Homo sapiens DOCK11 – Dedicator of cytokinesis protein 11 [Q5JSL3] (entries 1 to 207 of 414)

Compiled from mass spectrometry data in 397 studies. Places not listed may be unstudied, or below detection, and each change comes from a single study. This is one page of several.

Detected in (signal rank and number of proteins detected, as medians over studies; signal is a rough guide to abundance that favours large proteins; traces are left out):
  synovial membrane — #400 of 7000 (1 study)
  pleura — #390 of 5500 (1 study)
  Flp-In 293 cells — #590 of 7700 (1 study)
  CD4+CCR6+ T cells — #490 of 5000 (1 study)
  KBM-7 cells — #620 of 7500 (1 study)
  soleus muscle — #580 of 5800 (1 study)
  peripheral blood mononuclear cells — #600 of 5900 (5 studies, 210 to 2500)
  BT-549 cells — #800 of 7200 (2 studies, 540 to 1100)
  THP-1 macrophages (Homo sapiens with Vaccinia virus) — #820 of 7200 (1 study)
  stem cell-derived cardiomyocyte aggregates — #630 of 4000 (1 study)
  memory T cells — #770 of 5500 (1 study)
  naive T cells — #770 of 5400 (1 study)
  NALM-6 cells — #980 of 8100 (1 study)
  blood platelets — #660 of 3700 (2 studies, 230 to 1100)
  HCCLM3 cells — #850 of 5800 (1 study)
  skin mast cells — #610 of 2900 (1 study)
  HFFF2 cells — #940 of 6700 (1 study)
  adipocytes — #720 of 3700 (2 studies, 98 to 1300)
  CD34+ hematopoietic stem/progenitor cells — #980 of 7000 (1 study)
  MIA PaCa-2 cells — #930 of 6100 (9 studies, middle half 390 to 1300)
  adipose tissue mast cells — #650 of 3000 (1 study)
  blood neutrophils — #770 of 3900 (8 studies, middle half 580 to 1200)
  fibroblasts (Homo sapiens with Murine respirovirus) — #1100 of 7300 (1 study)
  U937 cells — #980 of 5800 (5 studies, 440 to 1700)
  sputum — #670 of 2600 (1 study)
  iPSC-derived podocytes — #800 of 3400 (1 study)
  SGBS preadipocytes — #700 of 2600 (1 study)
  skin-derived mast cells — #890 of 4100 (1 study)
  SET-2 cells — #1100 of 5900 (1 study)
  regulatory T cells — #810 of 3100 (1 study)
  CD3+ T cells — #830 of 3100 (1 study)
  conventional CD4+ T cells — #850 of 3000 (1 study)
  neutrophils — #880 of 3100 (4 studies, 610 to 1900)
  mesangial cells — #1300 of 6800 (1 study)
  U1 cells (Homo sapiens with Human immunodeficiency virus 1) — #1400 of 6400 (1 study)
  intermediate monocytes — #1100 of 4100 (1 study)
  bronchoalveolar lavage fluid — #1200 of 4600 (1 study)
  OCI-Ly1 cells — #1500 of 7900 (1 study)
  RS4;11 cells — #1300 of 5800 (1 study)
  AML blasts — #1400 of 5800 (2 studies, 1200 to 1500)
  SEM cells — #1600 of 8100 (1 study)
  naive pluripotent stem cells — #1200 of 4300 (1 study)
  chronic lymphocytic leukemia cells — #1200 of 3800 (3 studies, 1100 to 1700)
  HFFF2 cells (Homo sapiens with Human betaherpesvirus 5) — #1600 of 6800 (1 study)
  induced regulatory T cells — #1200 of 3500 (1 study)
  SK-BR-3 cells — #1500 of 5600 (1 study)
  Kasumi-1 cells — #1300 of 4500 (3 studies, 1200 to 1700)
  tonsil — #1400 of 5000 (1 study)
  HEK293 Flp-In cells — #1900 of 8400 (1 study)
  low-density neutrophils — #1200 of 3200 (1 study)
  nasal mucosa — #1300 of 4000 (1 study)
  monocytes (Homo sapiens with Zika virus) — #1100 of 2800 (1 study)
  ME-1 cells — #1600 of 5800 (1 study)
  visceral adipose tissue — #1000 of 2400 (2 studies, 670 to 1400)
  CD4+ T cells — #1600 of 5300 (2 studies, 1400 to 1700)
  peripheral blood leukemia cells — #1700 of 5600 (3 studies, 1700 to 1900)
  HFFF-TERT fibroblasts — #1900 of 6900 (2 studies, 980 to 2800)
  peripheral blood AML blasts — #1700 of 5500 (1 study)
  iPSC-derived microglia — #1600 of 4800 (4 studies, 700 to 2600)
  UT-7 cells — #1800 of 5900 (1 study)
  OCI-AML5 cells — #1800 of 5900 (1 study)
  KG-1 cells — #1800 of 6000 (1 study)
  activated CD4+ T cells — #1400 of 3400 (1 study)
  hepatic stellate cells — #1900 of 6400 (1 study)
  KCNR cells — #2200 of 8700 (1 study)
  platelets — #1400 of 3500 (5 studies, 950 to 2100)
  acute myeloid leukemia cells — #1500 of 4300 (1 study)
  JJN-3 cells — #2200 of 8400 (1 study)
  mesenchymal stem cells — #2000 of 6900 (2 studies, 1500 to 2500)
  OCI-AML2 cells — #1700 of 5200 (2 studies, 1500 to 2000)
  HFFF-TERT fibroblasts (Homo sapiens with Vaccinia virus) — #2000 of 6900 (2 studies, 1100 to 2900)
  brown adipocytes — #1300 of 3100 (1 study)
  D283 Med cells — #2400 of 9600 (1 study)
  monocytes — #1400 of 3400 (2 studies, 1300 to 1600)
  SIG-M5 cells — #1900 of 5800 (1 study)
  spleen — #1400 of 3200 (1 study)
  midbrain organoids — #2000 of 6300 (1 study)
  iPSC-derived cortical neurons — #1800 of 4600 (1 study)
  renal proximal tubular epithelial cells — #2300 of 7500 (1 study)
  SKM-1 cells — #2000 of 6000 (1 study)
  cultured adipocytes — #2000 of 6000 (1 study)
  induced neurons — #2300 of 7600 (3 studies, 1100 to 3400)
  Mast97 cells — #2500 of 8700 (1 study)
  iPSC-derived astrocytes — #2100 of 6000 (2 studies, 950 to 3300)
  HFFF-TERT fibroblasts (Homo sapiens with Human betaherpesvirus 5) — #2300 of 7000 (2 studies, 2100 to 2500)
  renal proximal tubular epithelial cells (Homo sapiens with BK polyomavirus) — #2400 of 7500 (1 study)
  colorectal tumor — #2500 of 8000 (2 studies, 480 to 4500)
  bone marrow plasma cells — #2100 of 5900 (1 study)
  lung — #2400 of 7300 (4 studies, 1800 to 2900)
  PLB-985 cells — #2100 of 5900 (1 study)
  HEL92.1.7 cells — #2100 of 5800 (1 study)
  EOL-1 cells — #2100 of 5900 (1 study)
  iPSC-derived neural cells — #2500 of 8300 (1 study)
  PL-21 cells — #2100 of 5700 (1 study)
  iPSC-derived neuronal cells — #2500 of 7600 (1 study)
  foreskin fibroblasts — #2400 of 7200 (1 study)
  umbilical cord blood — #1300 of 2200 (1 study)
  peripheral blood leukocytes — #1800 of 4100 (1 study)
  macrophages — #1700 of 3600 (2 studies, 1200 to 2200)
  MAST109 cells — #2700 of 8700 (1 study)
  mobilized peripheral blood CD34+ cells — #2600 of 8300 (1 study)
  HFFF-TERT fibroblasts (Homo sapiens with human cytomegalovirus) — #2200 of 5800 (1 study)
  glioblastoma — #2700 of 8300 (2 studies, 1500 to 3800)
  K562 cells — #2400 of 6500 (18 studies, middle half 1900 to 3100)
  skeletal muscle fibers — #1500 of 2400 (1 study)
  NB4 cells — #2100 of 4900 (2 studies, 1800 to 2300)
  iPSC-derived macrophages — #2500 of 7200 (2 studies, 2100 to 3000)
  leukemic stem/progenitor cells — #2700 of 7800 (1 study)
  TIG-3 cells — #2500 of 6700 (1 study)
  NCI-H929 cells — #2800 of 8500 (1 study)
  1BR3-hTERT cells — #2600 of 7400 (1 study)
  THP-1 macrophages — #2300 of 5500 (7 studies, 870 to 3800)
  CD8+ CAR-T cells — #2400 of 6400 (1 study)
  HL-60 cells — #2300 of 5700 (3 studies, 2000 to 2800)
  mature monocyte-derived dendritic cells (Homo sapiens with human herpesvirus 1) — #1900 of 3800 (1 study)
  umbilical vein endothelial cells — #1700 of 2900 (1 study)
  occipital artery — #2000 of 4200 (1 study)
  CD8+ T cells — #1500 of 2400 (2 studies, 1400 to 1700)
  monocyte-derived macrophages — #2400 of 5700 (5 studies, 1500 to 3200)
  T cells — #2000 of 4200 (6 studies, 1400 to 2600)
  THP-1 cells (Homo sapiens with Semliki Forest virus) — #2200 of 4900 (1 study)
  CD34+ bone marrow cells — #2000 of 4100 (1 study)
  thymus — #1700 of 3100 (1 study)
  MV4-11 cells — #2600 of 6700 (5 studies, 1700 to 4000)
  GSC456 glioblastoma stem cells — #2700 of 7000 (1 study)
  mature monocyte-derived dendritic cells (Homo sapiens with human herpesvirus 2) — #2000 of 3800 (1 study)
  monocyte-derived mature dendritic cells (Homo sapiens with Human alphaherpesvirus 2) — #2000 of 3900 (1 study)
  SH-SY5Y cells — #2800 of 7500 (11 studies, middle half 2600 to 4000)
  cardiac microtissue — #1900 of 3300 (1 study)
  pancreatic tumor — #3000 of 8200 (2 studies, 2100 to 3800)
  SUM159PT cells — #2600 of 6400 (2 studies, 2100 to 3100)
  THP-1 cells — #2500 of 5900 (13 studies, middle half 2100 to 3100)
  JeKo-1 cells — #2500 of 5500 (1 study)
  skeletal muscle — #2400 of 5100 (1 study)
  temporal artery — #2200 of 4200 (1 study)
  AML cells — #2500 of 5700 (3 studies, 2500 to 2600)
  iPSC-derived dopaminergic neurons — #3200 of 8800 (1 study)
  craniopharyngioma — #2500 of 5300 (1 study)
  T-REx-293 cells — #3300 of 8900 (1 study)
  thoracic aorta — #2900 of 6800 (1 study)
  coronary artery smooth muscle cells — #2200 of 4000 (1 study)
  fibroblasts — #3000 of 7300 (3 studies, 1100 to 4500)
  skull — #2300 of 4200 (2 studies, 2000 to 2600)
  MDA-MB-231-LM2 cells — #2600 of 5600 (1 study)
  cerebral organoids — #3000 of 7200 (4 studies, 2600 to 4800)
  breast — #2500 of 5000 (2 studies, 1700 to 3300)
  H460 cells — #2900 of 6500 (1 study)
  KG-1a cells — #2800 of 6000 (1 study)
  monocyte-derived mature dendritic cells (Homo sapiens with Human alphaherpesvirus 1) — #2200 of 3900 (1 study)
  RKO cells — #3100 of 7300 (1 study)
  A549 cells (Homo sapiens with Influenza A virus) — #3400 of 8800 (2 studies, 2600 to 4200)
  pelvis — #2700 of 5400 (1 study)
  MOLM-13 cells — #3200 of 7600 (2 studies, 2000 to 4400)
  vertebra — #2800 of 5700 (1 study)
  Mono-Mac-6 cells — #2900 of 6000 (1 study)
  T2 cells — #2600 of 4700 (1 study)
  skull bone marrow — #2500 of 4300 (1 study)
  vertebra bone marrow — #2900 of 5400 (1 study)
  U-87 MG cells — #3400 of 7900 (2 studies, 2600 to 4200)
  ML-2 cells — #3000 of 5800 (1 study)
  breast tumor — #3200 of 6700 (1 study)
  NCI-H1975 cells — #3500 of 7900 (1 study)
  germinal vesicle oocytes — #3100 of 6000 (1 study)
  HEK293 cells — #3300 of 7100 (21 studies, middle half 2600 to 4600)
  SK-N-SH cells — #2300 of 3300 (1 study)
  myotubes — #2800 of 4800 (1 study)
  LM2 cells — #3400 of 7400 (1 study)
  subcutaneous adipose tissue — #2500 of 3900 (3 studies, 700 to 3100)
  fibroblasts (Homo sapiens with human cytomegalovirus) — #3300 of 6600 (1 study)
  microglia — #3400 of 7200 (1 study)
  blood — #2400 of 3400 (1 study)
  monocyte-derived mature dendritic cells — #2500 of 3900 (1 study)
  carotid atherosclerotic plaque — #2700 of 4400 (1 study)
  urothelial cells (Homo sapiens with BK polyomavirus) — #3600 of 7500 (1 study)
  melanoma — #3600 of 7400 (2 studies, 2100 to 5000)
  embryoid bodies — #3500 of 7200 (1 study)
  OCI-AML3 cells — #3000 of 5200 (2 studies)
  hippocampus — #3000 of 5300 (1 study)
  urothelial cells — #3600 of 7500 (1 study)
  embryonic stem cells — #4100 of 9300 (2 studies, 3800 to 4300)
  CD4+ CAR-T cells — #3000 of 5100 (1 study)
  mature monocyte-derived dendritic cells — #2600 of 3800 (1 study)
  pelvis bone marrow — #3100 of 5500 (1 study)
  valve interstitial cells — #3700 of 7600 (1 study)
  HEK293T cells (Homo sapiens with Severe acute respiratory syndrome coronavirus 2) — #3100 of 5200 (1 study)
  kidney — #2900 of 4600 (2 studies, 1900 to 4000)
  CA1 region of hippocampus — #3200 of 5300 (1 study)
  HEK293T cells — #3700 of 6800 (14 studies, middle half 3000 to 3800)
  liver metastasis — #3700 of 7000 (1 study)
  Jurkat cells — #3900 of 7500 (9 studies, middle half 2100 to 4600)
  pericytes — #3600 of 6500 (1 study)
  iPSC-derived neurons — #3900 of 7500 (4 studies, 2800 to 4400)
  kidney tubular epithelial cells — #4400 of 9200 (1 study)
  MEG-01 cells — #3900 of 7300 (2 studies, 3600 to 4200)
  neural stem cells — #4200 of 8400 (2 studies, 3900 to 4500)
  colorectal cancer organoids — #3600 of 6200 (1 study)
  adrenal gland — #3800 of 6900 (2 studies, 3700 to 3900)
  A549-hACE2 cells — #3800 of 6700 (1 study)
  A549-hACE2 cells (Homo sapiens with Severe acute respiratory syndrome coronavirus 2) — #3800 of 6700 (1 study)
  pericytes (Homo sapiens with Severe acute respiratory syndrome coronavirus 2) — #3800 of 6500 (1 study)
  SD-1 cells — #3600 of 5700 (1 study)
  skin — #3400 of 5100 (2 studies, 3200 to 3500)
  ovarian tumor — #4100 of 7300 (3 studies, 3900 to 4900)
  GAMG cells — #3900 of 6600 (1 study)
  placenta barrier model — #4000 of 7000 (1 study)
  hippocampal graft (Homo sapiens with Mus musculus) — #4200 of 7600 (1 study)
  MDA-MB-468 cells — #4400 of 8200 (2 studies, 3000 to 5800)